# Gallus gallus Branched-chain-amino-acid aminotransferase (BCAT1)

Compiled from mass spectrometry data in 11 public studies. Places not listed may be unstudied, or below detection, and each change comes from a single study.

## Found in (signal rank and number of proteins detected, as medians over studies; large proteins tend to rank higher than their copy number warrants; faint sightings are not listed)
blood plasma: #280 of 660 (1 study)
embryonic fibroblasts: #620 of 2300 (1 study)
bursa of Fabricius (Gallus gallus with Reticuloendotheliosis virus): #1100 of 5600 (1 study)
brain: #1200 of 6300 (1 study)
breast muscle: #630 of 1300 (1 study)
chondrogenic micromass culture: #1500 of 5900 (1 study)
midbrain: #1500 of 5800 (1 study)
DT40 cells: #1700 of 5100 (2 studies, 1300 to 2200)
liver: #1800 of 5300 (1 study)

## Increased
day 15 vs day 1 of chondrogenic culture — chondrogenic micromass cultures from chicken embryonic limb bud chondroprogenitor cells — 8.8× (n=3)
day 6 vs day 1 of chondrogenic culture — chondrogenic micromass cultures from chicken embryonic limb bud chondroprogenitor cells — 3.9× (n=3)

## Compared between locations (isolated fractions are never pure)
migrasomes (collagen) vs cell body — Gallus gallus embryo cells — 2× lower (n=3)
migrasomes (trypsin) vs cell body — Gallus gallus embryo cells — 2.3× lower (n=2)